Title: Staphylococcus aureus SAUSA300_1965 Conserved hypothetical phage protein [A0A0H2XJK3]

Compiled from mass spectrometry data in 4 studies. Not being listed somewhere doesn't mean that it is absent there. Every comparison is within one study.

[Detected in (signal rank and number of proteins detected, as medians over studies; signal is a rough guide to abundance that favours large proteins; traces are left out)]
- cultured cells	no. 730 of 1700 (4 studies, 590 to 1100)

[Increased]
- cells of Staphylococcus aureus USA300 LAC grown in TSB | 16 h vs 3 h of growth | 2.1× (n=4)

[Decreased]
- Staphylococcus aureus USA300 Lac (JE2) cells | 6 µM L15 (5 h) vs DMSO | 3.4× (n=4)

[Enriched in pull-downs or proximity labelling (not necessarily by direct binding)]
- Staphylococcus aureus USA300 Lac (JE2) cells, UV-irradiated, biotin-clicked and streptavidin-enriched | 3 µM L15 probe vs DMSO | 2.1× (n=4)